**Pseudomonas putida aldA Aldehyde dehydrogenase**

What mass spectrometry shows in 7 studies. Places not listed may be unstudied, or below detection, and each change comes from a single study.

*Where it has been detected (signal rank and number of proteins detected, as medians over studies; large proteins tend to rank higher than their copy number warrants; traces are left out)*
cultured cells  #1100 of 2100 (7 studies, 810 to 1800)

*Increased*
p-coumarate added to D-alanine and L-malate vs D-alanine and L-malate alone — engineered Pseudomonas putida KT2440 strain grown in M9 minimal medium — 3.4× (n=3)
isoprenol vs no isoprenol — Pseudomonas putida KT2440 strain HGL0496 cultured in M9 glucose medium — 5.8× (n=3)
isoprenol vs no isoprenol — Pseudomonas putida KT2440 strain HGL0500 cultured in M9 glucose medium — 4.4× (n=3)
isoprenol vs no isoprenol — Pseudomonas putida KT2440 strain HGL0638 cultured in M9 glucose medium — 5× (n=3)
isoprenol vs no isoprenol — Pseudomonas putida KT2440 strain HGL0640 cultured in M9 glucose medium — 3.3× (n=3)